Title: Bgn Biglycan, Mus musculus

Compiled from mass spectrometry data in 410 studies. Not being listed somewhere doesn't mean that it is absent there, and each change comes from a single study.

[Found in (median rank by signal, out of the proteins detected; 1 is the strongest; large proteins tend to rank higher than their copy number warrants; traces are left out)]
• aortic root  no. 4 of 2400 (1 study)
• tendon  no. 15 of 2300 (3 studies, 12 to 24)
• superior mesenteric artery  no. 29 of 2400 (1 study)
• lung fibroblasts  no. 56 of 7100 (1 study)
• cornea  no. 22 of 1000 (2 studies, 15 to 28)
• cornea (Mus musculus with Homo sapiens)  no. 27 of 830 (1 study)
• mammary xenograft tumor (Homo sapiens with Mus musculus)  no. 86 of 8100 (1 study)
• aorta  no. 51 of 2800 (6 studies, 31 to 62)
• nucleus pulposus  no. 64 of 4300 (1 study)
• periodontal ligament  no. 27 of 500 (1 study)
• aortic arch  no. 51 of 1700 (3 studies, 46 to 130)
• forepaw  no. 75 of 3500 (1 study)
• skin  no. 68 of 2600 (4 studies, 45 to 220)
• small mesenteric artery  no. 46 of 1100 (1 study)
• paw skin  no. 130 of 6900 (2 studies, 120 to 150)
• thoracic aorta  no. 120 of 4400 (2 studies, 23 to 220)
• flexor digitorum brevis muscle  no. 87 of 1700 (1 study)
• carotid artery  no. 41 of 300 (1 study)
• subcutaneous white adipose tissue  no. 190 of 6100 (3 studies, 140 to 210)
• back skin dermis  no. 110 of 1900 (1 study)
• lymph node fibroblastic reticular cells  no. 130 of 2800 (1 study)
• humerus  no. 40 of 240 (1 study)
• middle cerebral artery  no. 93 of 1100 (1 study)
• adipose tissue  no. 230 of 6500 (1 study)
• intestinal crypt (Paneth cell-enriched)  no. 97 of 1000 (1 study)
• ear dermis  no. 140 of 2000 (1 study)
• large intestine  no. 260 of 7300 (1 study)
• gonadal adipose tissue  no. 270 of 6400 (1 study)
• sciatic nerve  no. 250 of 5500 (6 studies, 110 to 510)
• pulmonary artery smooth muscle cells  no. 170 of 2200 (1 study)
• muscle-tendon junction  no. 210 of 3400 (1 study)
• soleus muscle  no. 220 of 3500 (8 studies, middle half 150 to 250)
• visceral adipose tissue  no. 320 of 6300 (2 studies, 170 to 470)
• lung  no. 290 of 5000 (21 studies, middle half 160 to 550)
• cecal submucosal edema  no. 190 of 2100 (1 study)
• back skin  no. 270 of 3600 (1 study)
• extensor digitorum longus muscle  no. 260 of 3400 (2 studies, 240 to 290)
• stomach  no. 400 of 7700 (3 studies, 200 to 610)
• intestinal smooth muscle  no. 140 of 960 (1 study)
• distal colon  no. 390 of 6000 (1 study)
• muscle  no. 330 of 3500 (2 studies, 270 to 380)
• subcutaneous adipose tissue  no. 460 of 6200 (2 studies, 110 to 800)
• epididymal white adipose tissue  no. 420 of 4800 (5 studies, 130 to 2400)
• colon  no. 350 of 3300 (12 studies, middle half 290 to 580)
• proximal colon  no. 470 of 5900 (1 study)
• jejunum  no. 460 of 5400 (3 studies, 410 to 1300)
• circle of Willis  no. 400 of 4000 (1 study)
• 3T3-L1 adipocytes  no. 350 of 3000 (1 study)
• cecum  no. 410 of 4200 (1 study)
• lung tumor  no. 450 of 5000 (2 studies, 380 to 520)
• dorsal root ganglion  no. 540 of 6600 (2 studies)
• ovary  no. 590 of 6900 (2 studies, 480 to 700)
• intestine  no. 630 of 7600 (3 studies, 420 to 1100)
• right atrium  no. 540 of 5500 (2 studies, 280 to 800)
• gonadal white adipocytes  no. 640 of 7600 (1 study)
• pericytes  no. 520 of 5000 (1 study)
• skeletal muscle  no. 420 of 3200 (17 studies, middle half 310 to 520)
• intestinal villus  no. 240 of 1000 (1 study)
• quadriceps muscle  no. 460 of 3100 (3 studies, 360 to 550)
• left atrium  no. 600 of 5300 (2 studies, 290 to 910)
• gastrocnemius muscle  no. 410 of 2300 (8 studies, middle half 370 to 490)
• tenocytes  no. 680 of 6200 (1 study)
• fibroblasts  no. 800 of 7900 (1 study)
• diaphragm  no. 700 of 6100 (1 study)
• prostate  no. 540 of 3100 (2 studies, 500 to 580)
• tibialis anterior muscle  no. 430 of 1900 (4 studies, 400 to 470)
• brown adipose tissue  no. 570 of 3300 (11 studies, middle half 480 to 750)
• small intestine  no. 770 of 6000 (2 studies, 580 to 950)
• triceps brachii muscle  no. 440 of 2000 (1 study)
• cochlea  no. 370 of 1300 (1 study)
• synovial fluid  no. 470 of 2000 (1 study)
• right ventricle  no. 740 of 4800 (4 studies, 530 to 1600)
• abscess interface (Mus musculus with Staphylococcus aureus)  no. 500 of 2200 (1 study)
• neuroblastoma tumor  no. 1000 of 8200 (2 studies, 730 to 1300)
• spleen  no. 1000 of 7500 (9 studies, middle half 620 to 1100)
• sublingual gland  no. 730 of 3900 (1 study)
• calvarial osteoblasts  no. 850 of 4800 (1 study)
• embryonic fibroblasts  no. 950 of 5900 (24 studies, middle half 710 to 1600)
• skin fibroblasts  no. 980 of 5400 (1 study)
• CLU177 cells  no. 860 of 4100 (1 study)
• ileum  no. 530 of 1600 (3 studies, 500 to 540)
• C2C12 cells  no. 1100 of 7200 (1 study)
• cardiomyocytes  no. 1000 of 5500 (1 study)
• cerebrospinal fluid  no. 630 of 1900 (4 studies, 510 to 800)
• left ventricle  no. 1000 of 4700 (6 studies, 700 to 1700)
• ileum (Mus musculus with Schistosoma mansoni)  no. 490 of 1100 (1 study)
• pancreas  no. 1300 of 7400 (2 studies, 1100 to 1500)
• kidney (Mus musculus with Mouse kidney parvovirus)  no. 720 of 2100 (1 study)
• NIH-3T3 cells  no. 1100 of 4600 (6 studies, 900 to 2700)
• cortical astrocytes  no. 1300 of 6500 (1 study)
• cerebral microvessels  no. 780 of 2300 (1 study)
• kidney  no. 1200 of 5500 (22 studies, middle half 950 to 1700)
• heart  no. 1000 of 3700 (32 studies, middle half 620 to 1500)
• testis  no. 1200 of 5500 (8 studies, middle half 1100 to 1800)
• submandibular gland  no. 1000 of 3900 (1 study)
• cardiac outflow tract  no. 1300 of 6200 (1 study)
• hepatocellular carcinoma tumor  no. 580 of 1100 (1 study)
• C2C12 myotubes  no. 1100 of 3800 (3 studies, 990 to 2100)
• heart left ventricle  no. 1200 of 4200 (5 studies, 420 to 1800)
• peripheral nerve  no. 990 of 2900 (1 study)
• spinal cord  no. 1400 of 5400 (2 studies, 1200 to 1500)
• thymus  no. 1700 of 7900 (2 studies, 810 to 2600)
• colon (Mus musculus with Citrobacter rodentium)  no. 1300 of 4700 (1 study)
• skeletal muscle fibers  no. 750 of 1500 (3 studies, 290 to 1200)
• Pfa1 embryonic fibroblasts  no. 1100 of 2800 (1 study)
• kidney cortex  no. 910 of 1800 (1 study)
• lacrimal gland  no. 830 of 1500 (1 study)
• TtT/GF cells  no. 960 of 2000 (1 study)
• kidney glomerulus  no. 2000 of 8800 (1 study)
• kidney abscess (Mus musculus with Staphylococcus aureus)  no. 1000 of 2100 (1 study)
• heart infarct border zone  no. 1200 of 2900 (1 study)
• trachea  no. 800 of 1300 (1 study)
• Pfa1 cells  no. 1400 of 4100 (1 study)
• neural progenitor cells  no. 1100 of 2400 (1 study)
• calvaria  no. 1600 of 4600 (1 study)
• liver  no. 1700 of 5200 (70 studies, middle half 1300 to 2300)
• muscle stem cells  no. 1800 of 5900 (2 studies, 940 to 2700)
• bone marrow neutrophils  no. 1400 of 3400 (1 study)
• glomerulus  no. 1900 of 4200 (5 studies, 1000 to 3000)
• liver-recruited macrophages  no. 2000 of 4600 (1 study)
• bone marrow  no. 2400 of 6200 (3 studies, 1300 to 3000)
• MH22a cells  no. 2600 of 6300 (1 study)
• glomeruli  no. 3200 of 9700 (1 study)
• cultured microglia  no. 2800 of 7000 (1 study)
• hippocampal neurons  no. 3100 of 7300 (2 studies, 2600 to 3500)
• liver sinusoidal endothelial cells  no. 2900 of 6500 (1 study)
• cortical neurons  no. 2900 of 5900 (2 studies, 1500 to 4200)
• embryo head  no. 3400 of 7400 (1 study)
• forearm bone  no. 3200 of 6400 (1 study)
• retina  no. 3500 of 7700 (1 study)
• cortico-hippocampal neurons  no. 2500 of 3800 (1 study)
• primary myoblasts  no. 2700 of 4100 (1 study)
• neocortex  no. 3400 of 5100 (1 study)
• hippocampus  no. 3800 of 6600 (4 studies, 2500 to 4900)
• pancreatic islets  no. 4300 of 8400 (3 studies, 1800 to 5400)
• pelvis  no. 3700 of 6100 (1 study)
• blood myeloid cells  no. 3800 of 6000 (1 study)
• kidney tubules  no. 4000 of 6600 (1 study)
• bone marrow-derived macrophages  no. 4400 of 7800 (1 study)
• brain  no. 4300 of 7100 (8 studies, middle half 4000 to 4400)
• cerebral cortex  no. 4200 of 6500 (2 studies, 3900 to 4400)
• forebrain  no. 4600 of 7600 (1 study)
• splenic red pulp macrophages  no. 4300 of 6400 (1 study)
• podocytes  no. 4700 of 7400 (1 study)

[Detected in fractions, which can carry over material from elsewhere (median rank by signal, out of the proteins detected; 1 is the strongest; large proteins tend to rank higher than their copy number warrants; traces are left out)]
• pancreatic stellate cells, culture medium  no. 3 of 260 (1 study)
• fibroblasts, culture medium  no. 8 of 1900 (2 studies, 7 to 10)
• tail tendon, soluble fraction  no. 15 of 2600 (1 study)
• tail tendon, high salt/SDS extract  no. 19 of 1100 (1 study)
• embryonic fibroblasts, culture medium  no. 28 of 2300 (2 studies, 16 to 40)
• C2C12 myotubes, culture medium  no. 21 of 1200 (1 study)
• dermal fibroblasts, culture medium  no. 14 of 510 (3 studies, 7 to 16)
• dermal fibroblasts, extracellular matrix  no. 11 of 110 (1 study)
• astrocytes, culture medium  no. 70 of 3400 (1 study)
• 9091 pancreatic cancer cells, culture medium  no. 87 of 2700 (1 study)
• lung, nuclear extract  no. 160 of 7400 (1 study)
• 3T3-J2 fibroblasts, culture medium  no. 61 of 1100 (1 study)
• lung, insoluble fraction  no. 85 of 2000 (1 study)
• skeletal muscle, insoluble fraction  no. 87 of 1800 (1 study)
• prostate dorsolateral lobe, extracellular matrix  no. 76 of 1200 (1 study)
• urinary bladder, integral membranes  no. 160 of 1800 (1 study)
• brain endothelial cells, culture medium  no. 180 of 2000 (1 study)
• MC3T3-E1 cells, matrix vesicles  no. 170 of 1600 (1 study)
• pancreas, extracellular matrix-enriched fraction  no. 160 of 1200 (1 study)
• kidney, nuclear extract  no. 450 of 7200 (1 study)
• early differentiated embryonic stem cells, chromatin  no. 370 of 4200 (1 study)
• SCLC cells, extracellular vesicles  no. 430 of 2300 (1 study)
• gonadal white adipocytes, culture medium  no. 760 of 6900 (1 study)
• hepatic stellate cells, membranes  no. 600 of 3900 (1 study)
• bone marrow-derived dendritic cells, phagosomes  no. 480 of 2300 (1 study)
• hepatic stellate cells, cytosol  no. 610 of 3100 (1 study)
• liver, extracellular matrix  no. 590 of 2800 (1 study)
• skeletal muscle, soluble fraction  no. 610 of 3100 (1 study)
• C2C12 cells, cytoplasm  no. 920 of 6900 (1 study)
• lung, integral membranes  no. 560 of 2200 (1 study)
• embryonic fibroblasts, membranes  no. 760 of 3700 (1 study)
• primary myoblasts, cytoplasm  no. 780 of 3800 (1 study)
• spinal cord, insoluble fraction  no. 830 of 3800 (1 study)
• heart, membranes  no. 1000 of 4900 (1 study)
• pancreatic cancer cells, culture medium  no. 790 of 2800 (1 study)
• liver, nuclear extract  no. 1500 of 6500 (1 study)

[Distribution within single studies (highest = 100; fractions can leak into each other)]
• right atrium 100, left atrium 84, right ventricle 36, left ventricle 29
• lung 100, spleen 65, heart 57, skeletal muscle 43, down to telencephalon 26
• kidney 100, liver 46, brain 18
• intestinal crypt (Paneth cell-enriched) 100, intestinal smooth muscle 67, intestinal villus 43
• tendon 100, muscle-tendon junction 15, skeletal muscle 4
• cultured microglia 100
• kidney 100, liver 64, brain 55
• lung 100, subcutaneous white adipose tissue 74, stomach 49, gonadal adipose tissue 43, down to brain 2
• paw skin 100, sciatic nerve 88, dorsal root ganglion 23, dorsal spinal cord 3
• cerebellum 100, septum 91, olfactory bulb 86, hippocampus 71, down to striatum 14

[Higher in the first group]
• conditioned medium of lethally irradiated mouse 3T3-J2 fibroblast feeder cells | low-quality vs standard-quality feeder layer, medium at 6 h | 2.6x (n=3)
• conditioned medium of lethally irradiated mouse 3T3-J2 fibroblast feeder cells | low-quality vs standard-quality feeder layer, medium at 16 h | 2.7x (n=3)
• 3T3-L1 adipocytes differentiated in culture | Lactobacillus reuteri lysate vs untreated, day 8 of differentiation | 2x (n=4)
• adipocyte-derived extracellular vesicles from epididymal white adipose tissue of male C57BL/6J mice, isolated by ultracentrifugation | obese vs lean mice, ultracentrifugation-isolated AdEVs | 1.9x (n=4)
• C2C12 mouse myotubes | T-cadherin siRNA vs control siRNA | 1.6x (n=4)
• conditioned serum-free medium of differentiated C2C12 myotubes | insulin (10 nM, 6 h) vs untreated | 2.5x (n=5)
• C2C12 mouse myotubes | sorafenib vs DMSO | 4.9x (n=3)
• cochleae of male BALB/c mice vs cochleae of adult male BALB/c mice | neonatal vs normal-hearing adult | 5.7x (n=3)
• EpCAM+ colonic epithelial cells sorted from distal colon of C57BL/6 mice | C. rodentium-attached vs non-attached cells, wild-type infection at 6 dpi | 1.8x (n=3)
• EpCAM+ colonic epithelial cells sorted from distal colon of C57BL/6 mice | C. rodentium-attached vs non-attached cells, CRM12 infection at 6 dpi | 1.8x (n=3)
• mouse embryonic fibroblasts and early iPSC colonies during reprogramming with Yamanaka factors | CYLD-deficient vs wild-type, day 4 of reprogramming | 1.8x (n=3)
• mouse embryonic fibroblasts | CLPP siRNA vs control, both treated with 1.5 mM IMT for 48 h | 1.6x (n=4)
• epididymal visceral white adipose tissue of mice | 8 weeks high-fat diet vs 8 weeks regular chow | 4.1x (n=5)
• epididymal visceral white adipose tissue of mice | 4 weeks high-fat diet then 4 weeks chow vs 8 weeks regular chow | 3.8x (n=5)
• hearts of 26-day-old Bud23 fl/fl mice | Bud23 knockout (Mck-Cre) vs Cre-negative littermate control | 2x (n=3)
• heart tissue of mice | heterozygous Chchd10 mutant knock-in vs wild type | 1.6x (n=4)
• decellularized extracellular matrix of heart tissue from mice | aged (24 months) vs young (2 months) | 1.3x (n=3)
• hearts of mice | AAV wild-type Rbm20 vs PBS, in wild-type mice | 2.7x (n=4)
• hearts of mice | Rbm20-R636Q homozygous (DCM) vs wild type, both given PBS | 1.8x (n=4)
• NP-40 soluble fraction of left ventricles of 14-17 week old mice | Rbm20 P635L knock-in vs wild type | 2x (n=6)
• NP-40 soluble fraction of left ventricles of 14-17 week old mice | Rbm20 R636Q knock-in vs wild type | 1.4x (n=6)
• hippocampus of 21-month-old male C57BL/6J mice | young plasma sEV injection vs PBS injection | 2.5x (n=4)
• inguinal white adipose tissue of adult male C57BL/6J mice | high-fat diet-induced obesity vs chow-fed control | 1.6x (n=5)
• kidney of adult mice | unilateral ureteral obstruction vs sham operation | 41x (n=5)
• kidney of mice with hepatocyte-specific Uox deletion and control mice | liver-specific Uox knockout vs control | 2.6x (n=6)
• left ventricle of male C57BL/6J mice | old (20 months) vs young (3 months) | 1.7x (n=5)
• liver of male C57BL/6 mice | CCl4 vs olive oil control | 1.8x (n=3)
• livers of adult female mice after 24 h fasting | hepatocyte Tsc1 knockout with RagA GTP vs wild type | 2.1x (n=4)
• liver of mice | advanced NASH (fibrotic) vs normal | 6.5x (n=8)
• cytoplasmic fraction of livers from 3-month-old C57BL/6 mice | hepatocyte-specific Atg7 knockout vs control | 5.8x
• cytoplasmic fraction of livers from 3-month-old C57BL/6 mice | hepatocyte Atg7 knockout with p62 S351A vs control | 7.5x
• liver of mice | long-acting glucagon analogue vs vehicle, chow diet | 1.6x (n=4)
• liver of adult male mice | fast food-mimicking diet vs low-fat diet, both at 22 °C for 24 weeks | 2.1x (n=6)
• lung tissue of mice | bleomycin-induced fibrosis at day 28 vs healthy day 0 | 1.5x (n=4)
• mouse MH22a hepatoma cells | tirapazamine-resistant subline (kept in 5 µM tirapazamine) vs parental line | 1.7x (n=3)
• right ventricle of mice | Pkp2 conditional knockout vs control | 1.4x (n=5)
• right ventricle of adult mice | chronic hypoxia vs standard chow diet (normoxia) | 1.6x (n=4)
• sorted male germ cells from mouse testis | round spermatids vs late diplotene spermatocytes | 4.3x (n=3)
• laser-microdissected type I fibers of soleus and tibialis anterior muscle from mice | homozygous R349P desmin knock-in vs wild type, type I fibers | 3.5x (n=3)
• laser-microdissected type IIa fibers of soleus and tibialis anterior muscle from mice | homozygous R349P desmin knock-in vs wild type, type IIa fibers | 5.9x (n=3)
• sorted male germ cells from mouse testis | zygotene vs leptotene spermatocytes | 2.6x (n=3)
• subcutaneous white adipose tissue of adult male C57BL/6 mice | high-fat diet vs control diet | 1.6x (n=6)
• superior mesenteric artery of 14-week-old mice | smooth muscle-specific LRP1 knockout vs wild type | 3.4x (n=4)
• testis of 11-month-old male mice | human aromatase overexpression (AROM+) vs wild type | 20x (n=3)
• ventricular septum of male C57BL/6J mice | old (20 months) vs young (3 months) | 1.7x (n=5)

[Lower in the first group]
• 3T3-L1 adipocytes differentiated in culture | Lactobacillus reuteri lysate vs untreated, day 2 of differentiation | 2.1x (n=4)
• secreted proteins in concentrated culture supernatant of mouse 9091 pancreatic cancer cells | trametinib plus nintedanib (3 days) vs untreated | 1.9x (n=3)
• secreted proteins in concentrated culture supernatant of mouse 9091 pancreatic cancer cells | trametinib plus nintedanib (7 days) vs untreated | 2x (n=3)
• blood plasma of haptoglobin-knockout mice | 5 days after Trypanosoma brucei brucei infection vs before infection, in haptoglobin-knockout mice | 6.6x (n=4)
• mitochondria isolated from immortalized mouse brown adipocytes differentiated in culture | Mtch2 siRNA knockdown vs control siRNA | 1.8x (n=4)
• conditioned serum-free medium of differentiated C2C12 myotubes | AICAR (0.5 mM, 6 h) vs untreated | 1.6x (n=5)
• decellularized extracellular matrix of colon from mice | DSS colitis day 10 vs healthy | 2.2x (n=5)
• mouse embryonic fibroblasts and early iPSC colonies during reprogramming with Yamanaka factors | day 3 vs day 0 of reprogramming, CYLD-deficient | 2.6x (n=3)
• mouse embryonic fibroblasts with wild-type eIF2α (S/S) | 200 nM halofuginone (5 h) vs untreated, in eIF2α S/S cells | 2.8x (n=2)
• mouse embryonic fibroblasts with non-phosphorylatable eIF2α (S51A, A/A) | 200 nM halofuginone (5 h) vs untreated, in eIF2α A/A cells | 2.5x (n=2)
• immortalized mouse embryonic fibroblasts | Lonp1 siRNA knockdown (48 h) vs non-targeting siRNA | 3x (n=3)
• immortalized mouse embryonic fibroblasts | Clpp knockout plus Lonp1 knockdown vs control | 2x (n=3)
• immortalized mouse embryonic fibroblasts | Lonp1 siRNA knockdown vs non-targeting siRNA, both in Clpp knockout cells | 2.5x (n=3)
• conditioned Opti-MEM medium (secretome) of doxycycline-induced Cas9 mouse embryonic fibroblasts | Dmxl1 and Dmxl2 double knockout vs control sgRNA | 17x (n=5)
• mouse embryonic fibroblasts | 1.5 mM IMT (48 h) vs untreated control | 2.1x (n=4)
• intestinal epithelial cells isolated from the colon of mice | wild-type Citrobacter rodentium infection vs uninfected | 1.3x (n=2)
• mitochondria isolated from liver of adult C3H/HeJ mice | DEN-induced tumor vs saline-treated liver | 5.8x (n=8)
• mitochondria isolated from liver of adult C3H/HeJ mice | DEN-induced tumor vs nontumor tissue of DEN-treated mice | 4.5x (n=9)
• liver of mice | liver-specific Lonp1 knockout vs wild type | 1.5x (n=3)
• quiescent primary lung fibroblasts from mice, grown to confluence in culture | 450 mOsm/l medium vs 350 mOsm/l control, both at 37 °C | 1.4x (n=2)
• matrix vesicles isolated from extracellular matrix of MC3T3-E1 mouse osteoblast cultures | day 21 vs day 7 of osteogenic differentiation | 7x (n=3)
• mouse NIH-3T3 fibroblasts | valinomycin vs vehicle | 3.5x (n=3)
• conditioned medium of cultured pancreatic cancer cells derived from KPCP mouse tumors | BB94 vs DMSO | 1.6x (n=3)
• primary hepatocytes isolated from liver of adult male C57BL/6NTac mice and 2D-cultured vs liver of adult male C57BL/6NTac mice | 24 h 2D culture of primary hepatocytes vs whole liver | 6.2x (n=8)

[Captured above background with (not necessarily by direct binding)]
• APEX2 proximity-labelling streptavidin pull-downs from mouse C2C12 myoblasts | Twinkle-K320E-APEX2 vs empty vector | quantified only in K320E-APEX2 (n=3)
• anti-FLAG pull-downs from mouse embryonic fibroblasts | HDAC1-FLAG pull-down vs control pull-down | 4x (n=4)
• streptavidin pull-downs of biotinylated proteins from mouse im-PSC-C2 pancreatic fibroblasts | BirA*-PDLIM5 proximity labelling vs BirA* control | 2.2x (n=3)

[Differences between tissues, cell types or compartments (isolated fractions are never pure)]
• Mus musculus | brain capillary fraction vs whole brain lysate | 19x higher (n=4)
• Mus musculus | cerebellum vs frontal cortex | 2.2x higher (n=8)
• Mus musculus | dorsal spinal cord vs dorsal root ganglia | 7.4x lower (n=6)
• laser-capture microdissected regions of mouse small intestine | crypt region (Paneth cell-enriched) vs villi | 2.3x higher (n=3)
• laser-capture microdissected regions of mouse small intestine | crypt region (Paneth cell-enriched) vs smooth muscle | 1.5x higher (n=3)
• Mus musculus | kidney vs brain | 5.6x higher (n=2)
• Mus musculus | kidney vs brain | 1.8x higher (n=2)
• Mus musculus nuclear extract | kidney vs liver, ZT4 | 4.8x higher (n=3)
• Mus musculus nuclear extract | kidney vs liver, ZT7 | 3.8x higher (n=3)
• heart tissue of mice | left atrium vs left ventricle | 2.9x higher (n=3)
• Mus musculus | liver vs brain | 2.6x higher (n=2)
• Mus musculus membranes | lung vs liver | 120x higher (n=3)
• Mus musculus nuclear extract | lung vs liver, ZT7 | 15x higher (n=3)
• Mus musculus nuclear extract | lung vs liver, ZT10 | 19x higher (n=3)
• heart tissue of mice | right atrium vs right ventricle | 2.8x higher (n=3)
• myosin-heavy-chain-immunolabeled, laser-microdissected skeletal muscle fibers from soleus and tibialis anterior of wild-type mice | type IIx vs type I fibers | 1.8x lower (n=13)
• Mus musculus | epithelial cell-enriched fraction vs whole jejunum tissue | 9x lower (n=9)
• soleus muscle of mice, dissected into parts | tendon vs central muscle | 21x higher (n=4)
• soleus muscle of mice, dissected into parts | tendon vs muscle-tendon junction | 7x higher (n=4)